## Ceramides in human Huh7 cells given trans elaidate versus cis oleate

Huh7 human hepatoma cells in delipidated medium were given albumin-bound elaidate or oleate for two days, and their ceramides were measured by targeted LC-MS/MS. Elaidate is the trans isomer of oleate, the main fatty acid of industrial trans fats, and oleate is its natural cis counterpart. Each fatty acid carried a deuterium label so that its own incorporation into sphingolipids could be traced.

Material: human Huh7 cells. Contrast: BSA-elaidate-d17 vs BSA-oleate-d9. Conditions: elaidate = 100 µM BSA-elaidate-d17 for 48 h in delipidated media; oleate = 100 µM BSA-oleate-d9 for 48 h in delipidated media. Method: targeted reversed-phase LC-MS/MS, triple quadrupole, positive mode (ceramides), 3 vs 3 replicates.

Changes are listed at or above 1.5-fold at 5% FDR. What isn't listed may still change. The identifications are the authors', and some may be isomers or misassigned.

Of 10 compounds tested, none was higher and 2 lower in “elaidate” than in “oleate”.

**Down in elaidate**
name	fold_change	q
Cer 18:1;O2/16:0	3.8x	0.001
Cer 18:1;O2/24:0	2.8x	0.04

The comparison covers only unlabelled ceramides, the species made from fatty acids the cells already had or synthesised themselves. Both C16:0 and C24:0 ceramide were lower with elaidate. This may partly reflect label-bearing species, not counted here, taking their place.